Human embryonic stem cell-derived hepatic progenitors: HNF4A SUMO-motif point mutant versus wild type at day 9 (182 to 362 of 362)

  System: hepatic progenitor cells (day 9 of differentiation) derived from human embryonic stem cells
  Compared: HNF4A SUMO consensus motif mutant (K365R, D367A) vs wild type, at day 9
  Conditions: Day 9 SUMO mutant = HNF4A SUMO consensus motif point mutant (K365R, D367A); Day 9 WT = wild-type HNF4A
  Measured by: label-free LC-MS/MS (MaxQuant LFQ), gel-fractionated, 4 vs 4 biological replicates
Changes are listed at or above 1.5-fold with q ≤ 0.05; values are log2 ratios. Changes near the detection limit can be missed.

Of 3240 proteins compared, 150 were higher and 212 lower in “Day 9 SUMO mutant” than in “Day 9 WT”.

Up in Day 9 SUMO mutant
  GPRC5B G-protein coupled receptor family C group 5 member B | +0.8, q=0.01
  COTL1 Coactosin-like protein | +0.8, q=0.004
  TMSB4X Thymosin beta-4 | +0.8, q=0.007
  ASCC3 Activating signal cointegrator 1 complex subunit 3 | +0.8, q=0.01
  BAX Apoptosis regulator BAX | +0.8, q=0.0002
  GLG1 Golgi apparatus protein 1 | +0.8, q=0.007
  RPS23 Small ribosomal subunit protein uS12 | +0.8, q=0.005
  ASRGL1 Isoaspartyl peptidase/L-asparaginase | +0.8, q=0.0004
  TAGLN2 Transgelin-2 | +0.8, q=0.001
  CISD1 CDGSH iron-sulfur domain-containing protein 1 | +0.8, q=0.02
  TUBB4A Tubulin beta-4A chain | +0.7, q=0.0002
  RAB25 Ras-related protein Rab-25 | +0.7, q=0.0002
  TUBB2B Tubulin beta-2B chain | +0.7, q=5e-05
  TMOD3 Tropomodulin-3 | +0.7, q=0.001
  MRC2 C-type mannose receptor 2 | +0.7, q=0.002
  MRPL9 Large ribosomal subunit protein bL9m | +0.7, q=0.002
  TMSB10 Thymosin beta-10 | +0.7, q=0.008
  AP2S1 AP-2 complex subunit sigma | +0.7, q=0.003
  CEP170B Centrosomal protein of 170 kDa protein B | +0.7, q=0.03
  PCMT1 Protein-L-isoaspartate(D-aspartate) O-methyltransferase | +0.7, q=0.002
  MAPRE1 Microtubule-associated protein RP/EB family member 1 | +0.7, q=0.0001
  BAD Bcl2-associated agonist of cell death | +0.7, q=0.04
  ARF1/ARF3 ADP-ribosylation factor 1 | +0.7, q=0.002
  PKM Pyruvate kinase PKM | +0.7, q=7e-05
  DNMBP Dynamin-binding protein | +0.7, q=0.03
  HPRT1 Hypoxanthine-guanine phosphoribosyltransferase | +0.7, q=0.003
  KRT8 Keratin, type II cytoskeletal 8 | +0.7, q=0.0002
  RTF1 RNA polymerase-associated protein RTF1 homolog | +0.7, q=0.01
  GDE1 Glycerophosphodiester phosphodiesterase 1 | +0.7, q=0.03
  AP3D1 AP-3 complex subunit delta-1 | +0.7, q=0.001
  POFUT1 GDP-fucose protein O-fucosyltransferase 1 | +0.7, q=0.01
  SMC1A Structural maintenance of chromosomes protein 1A | +0.7, q=0.007
  NTMT1 N-terminal Xaa-Pro-Lys N-methyltransferase 1 | +0.7, q=0.05
  CARMIL1 F-actin-uncapping protein LRRC16A | +0.7, q=0.0007
  DST Dystonin | +0.7, q=0.03
  PROM1 Prominin-1 | +0.7, q=0.001
  DPYSL3 Dihydropyrimidinase-related protein 3 | +0.7, q=0.0003
  MAP2K3 Dual specificity mitogen-activated protein kinase kinase 3 | +0.7, q=0.006
  PLS3 Plastin-3 | +0.7, q=0.0003
  AGL Glycogen debranching enzyme | +0.7, q=0.0002
  ABCB6 ATP-binding cassette sub-family B member 6 | +0.7, q=0.002
  PTPN13 Tyrosine-protein phosphatase non-receptor type 13 | +0.7, q=0.02
  PFKM ATP-dependent 6-phosphofructokinase, muscle type | +0.7, q=0.008
  KRT18 Keratin, type I cytoskeletal 18 | +0.7, q=0.001
  NT5C2 Cytosolic purine 5'-nucleotidase | +0.6, q=0.001
  GSR Glutathione reductase, mitochondrial | +0.6, q=0.006
  RO60 RNA-binding protein RO60 | +0.6, q=0.01
  FSCN1 Fascin | +0.6, q=0.0002
  SERPINH1 Serpin H1 | +0.6, q=0.0002
  PAPSS1 Bifunctional 3'-phosphoadenosine 5'-phosphosulfate synthase 1 | +0.6, q=0.0007
  GGT1/GGT3P/GGT2P Glutathione hydrolase 1 proenzyme | +0.6, q=0.05
  ABRACL Costars family protein ABRACL | +0.6, q=0.005
  TXNRD1 Thioredoxin reductase 1, cytoplasmic | +0.6, q=5e-05
  EIF3J Eukaryotic translation initiation factor 3 subunit J | +0.6, q=0.02
  ABHD16A Phosphatidylserine lipase ABHD16A | +0.6, q=0.01
  GYS1 Glycogen [starch] synthase, muscle | +0.6, q=0.006
  SLC7A5 Large neutral amino acids transporter small subunit 1 | +0.6, q=0.0007
  TM9SF4 Transmembrane 9 superfamily member 4 | +0.6, q=0.002
  PTGR1 Prostaglandin reductase 1 | +0.6, q=0.0001
  EIF6 Eukaryotic translation initiation factor 6 | +0.6, q=0.02
  RPS27L Ribosomal protein eS27-like | +0.6, q=0.03
  PLCG2 1-phosphatidylinositol 4,5-bisphosphate phosphodiesterase gamma-2 | +0.6, q=0.02
  DNAJC13 DnaJ homolog subfamily C member 13 | +0.6, q=0.005
  RPL27 Large ribosomal subunit protein eL27 | +0.6, q=0.01
  ABHD14B Putative protein-lysine deacylase ABHD14B | +0.6, q=0.003
  ALDH1A1 Aldehyde dehydrogenase 1A1 | +0.6, q=0.0005
  NUDT16L1 Tudor-interacting repair regulator protein | +0.6, q=0.001
  ITPA Inosine triphosphate pyrophosphatase | +0.6, q=0.006
  AGPAT4 1-acyl-sn-glycerol-3-phosphate acyltransferase delta | +0.6, q=0.01
  TALDO1 Transaldolase | +0.6, q=0.0002

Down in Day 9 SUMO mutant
  FLVCR1 Choline/ethanolamine transporter FLVCR1 | -1.0, q=0.001
  DCTPP1 dCTP pyrophosphatase 1 | -1.0, q=0.0006
  ATP6V1G1 V-type proton ATPase subunit G 1 | -1.0, q=0.0002
  GUSB Beta-glucuronidase | -1.0, q=0.0007
  UPF1 Regulator of nonsense transcripts 1 | -1.0, q=2e-05
  PTK7 Inactive tyrosine-protein kinase 7 | -1.0, q=0.005
  NDUFC2/NDUFC2-KCTD14 NADH dehydrogenase [ubiquinone] 1 subunit C2 | -1.0, q=0.01
  TMEM256 Transmembrane protein 256 | -1.0, q=0.005
  MCM2 DNA replication licensing factor MCM2 | -1.0, q=0.003
  LAMC1 Laminin subunit gamma-1 | -0.9, q=3e-05
  PFDN5 Prefoldin subunit 5 | -0.9, q=0.001
  TPM1 Tropomyosin alpha-1 chain | -0.9, q=5e-05
  FN1 Fibronectin | -0.9, q=2e-05
  LARS1 Leucine--tRNA ligase, cytoplasmic | -0.9, q=0.0002
  SULT1A3 Sulfotransferase 1A3 | -0.9, q=0.002
  ALCAM CD166 antigen | -0.9, q=0.001
  MANBA Beta-mannosidase | -0.9, q=0.0003
  SEC23IP SEC23-interacting protein | -0.9, q=0.0005
  WASHC4 WASH complex subunit 4 | -0.9, q=0.03
  FABP1 Fatty acid-binding protein, liver | -0.9, q=0.0002
  MYL6 Myosin light polypeptide 6 | -0.9, q=0.006
  AKAP1 A-kinase anchor protein 1, mitochondrial | -0.9, q=0.01
  ERAP1 Endoplasmic reticulum aminopeptidase 1 | -0.9, q=0.01
  HYOU1 Hypoxia up-regulated protein 1 | -0.9, q=0.007
  HLA-A HLA class I histocompatibility antigen, A alpha chain | -0.9, q=0.005
  SRI Sorcin | -0.9, q=6e-05
  HCFC1 Host cell factor 1 | -0.9, q=0.0002
  LRRFIP1 Leucine-rich repeat flightless-interacting protein 1 | -0.9, q=0.002
  FREM2 FRAS1-related extracellular matrix protein 2 | -0.9, q=0.005
  MAN2A1 Alpha-mannosidase 2 | -0.8, q=0.02
  PPT1 Palmitoyl-protein thioesterase 1 | -0.8, q=0.0004
  ANKFY1 Rabankyrin-5 | -0.8, q=0.01
  SLC2A5 Solute carrier family 2, facilitated glucose transporter member 5 | -0.8, q=0.009
  ENPP1 Ectonucleotide pyrophosphatase/phosphodiesterase family member 1 | -0.8, q=0.004
  PFDN6 Prefoldin subunit 6 | -0.8, q=0.01
  PSME3IP1 PSME3-interacting protein | -0.8, q=0.01
  CAND1 Cullin-associated NEDD8-dissociated protein 1 | -0.8, q=4e-05
  LRPPRC Leucine-rich PPR motif-containing protein, mitochondrial | -0.8, q=0.03
  ELOVL1 Very long chain fatty acid elongase 1 | -0.8, q=0.01
  U2SURP U2 snRNP-associated SURP motif-containing protein | -0.8, q=0.02
  LSM3 U6 snRNA-associated Sm-like protein LSm3 | -0.8, q=0.003
  PNP Purine nucleoside phosphorylase | -0.8, q=0.0009
  ACSL1 Long-chain-fatty-acid--CoA ligase 1 | -0.8, q=0.02
  GM2A Ganglioside GM2 activator | -0.8, q=0.004
  MICAL1 [F-actin]-monooxygenase MICAL1 | -0.8, q=0.0001
  NDUFV2 NADH dehydrogenase [ubiquinone] flavoprotein 2, mitochondrial | -0.8, q=0.006
  AGA N(4)-(beta-N-acetylglucosaminyl)-L-asparaginase | -0.8, q=0.02
  COL6A1 Collagen alpha-1(VI) chain | -0.8, q=0.03
  ITGA5 Integrin alpha-5 | -0.8, q=0.003
  VCL Vinculin | -0.8, q=7e-05
  TAX1BP3 Tax1-binding protein 3 | -0.8, q=0.01
  LGALS3 Galectin-3 | -0.7, q=0.001
  ATP7B Copper-transporting ATPase 2 | -0.7, q=0.001
  SART3 Spliceosome associated factor 3, U4/U6 recycling protein | -0.7, q=0.0002
  MRPS2 Small ribosomal subunit protein uS2m | -0.7, q=0.002
  KMT2D Histone-lysine N-methyltransferase 2D | -0.7, q=0.004
  RABAC1 Prenylated Rab acceptor protein 1 | -0.7, q=0.005
  DHRS1 Dehydrogenase/reductase SDR family member 1 | -0.7, q=0.001
  MPP1 55 kDa erythrocyte membrane protein | -0.7, q=0.02
  CLDN6 Claudin-6 | -0.7, q=0.001
  PLIN2 Perilipin-2 | -0.7, q=0.0002
  PALM2AKAP2 PALM2-AKAP2 fusion protein | -0.7, q=0.007
  FARP1 FERM, ARHGEF and pleckstrin domain-containing protein 1 | -0.7, q=0.01
  PEX16 Peroxisomal membrane protein PEX16 | -0.7, q=0.01
  SEC24C Protein transport protein Sec24C | -0.7, q=0.002
  RNF5 E3 ubiquitin-protein ligase RNF5 | -0.7, q=0.05
  EPHX2 Bifunctional epoxide hydrolase 2 | -0.7, q=0.0007
  GATM Glycine amidinotransferase, mitochondrial | -0.7, q=0.02
  AMACR Alpha-methylacyl-CoA racemase | -0.7, q=0.007
  EEF1B2 Elongation factor 1-beta | -0.7, q=0.003
  CLN3 Battenin | -0.7, q=0.05
  PPP1R14B Protein phosphatase 1 regulatory subunit 14B | -0.7, q=0.003
  SNAP23 Synaptosomal-associated protein 23 | -0.7, q=0.003
  NDUFS2 NADH dehydrogenase [ubiquinone] iron-sulfur protein 2, mitochondrial | -0.7, q=0.02
  GLUD1 Glutamate dehydrogenase 1, mitochondrial | -0.7, q=7e-05
  HLA-C HLA class I histocompatibility antigen, C alpha chain | -0.7, q=0.01
  CNPY2 Canopy FGF signaling regulator 2 | -0.7, q=0.01
  SAMHD1 Deoxynucleoside triphosphate triphosphohydrolase SAMHD1 | -0.7, q=0.02
  BCAM Basal cell adhesion molecule | -0.7, q=0.002
  ABCG2 Broad substrate specificity ATP-binding cassette transporter ABCG2 | -0.7, q=0.05
  TMEM106B Transmembrane protein 106B | -0.7, q=0.03
  CDK1 Cyclin-dependent kinase 1 | -0.7, q=0.01
  HEXIM1 Protein HEXIM1 | -0.7, q=0.02
  VIL1 Villin-1 | -0.7, q=0.0005
  CARM1 Histone-arginine methyltransferase CARM1 | -0.7, q=0.002
  MRPL49 Large ribosomal subunit protein mL49 | -0.6, q=0.004
  LCP1 Plastin-2 | -0.6, q=0.0002
  PXDN Peroxidasin homolog | -0.6, q=0.002
  NUMA1 Nuclear mitotic apparatus protein 1 | -0.6, q=0.002
  SF3B2 Splicing factor 3B subunit 2 | -0.6, q=0.0005
  SERPINE2 Glia-derived nexin | -0.6, q=0.02
  PITRM1 Presequence protease, mitochondrial | -0.6, q=0.008
  S100A14 Protein S100-A14 | -0.6, q=0.008
  COX5A Cytochrome c oxidase subunit 5A, mitochondrial | -0.6, q=0.001
  TMEM192 Transmembrane protein 192 | -0.6, q=0.03
  B4DLN1 Mitochondrial dicarboxylate carrier | -0.6, q=0.02
  THOC6 THO complex subunit 6 | -0.6, q=0.02
  BRK1 Protein BRICK1 | -0.6, q=0.01
  CDKN2AIPNL CDKN2AIP N-terminal-like protein | -0.6, q=0.01
  MRPL1 Large ribosomal subunit protein uL1m | -0.6, q=0.005
  CIB1 Calcium and integrin-binding protein 1 | -0.6, q=0.03
  TCOF1 Treacle protein | -0.6, q=0.001
  CORO1C Coronin-1C | -0.6, q=0.02
  HMGCL Hydroxymethylglutaryl-CoA lyase, mitochondrial | -0.6, q=0.003
  ABCB10 ATP-binding cassette sub-family B member 10, mitochondrial | -0.6, q=0.003
  KPNA2 Importin subunit alpha-1 | -0.6, q=0.01
  FTO Alpha-ketoglutarate-dependent dioxygenase FTO | -0.6, q=0.05
  NDUFS3 NADH dehydrogenase [ubiquinone] iron-sulfur protein 3, mitochondrial | -0.6, q=0.002
  SEC31A Protein transport protein Sec31A | -0.6, q=0.01
  H1-2 Histone H1.2 | -0.6, q=0.002
  ATP6AP2 Renin receptor | -0.6, q=0.04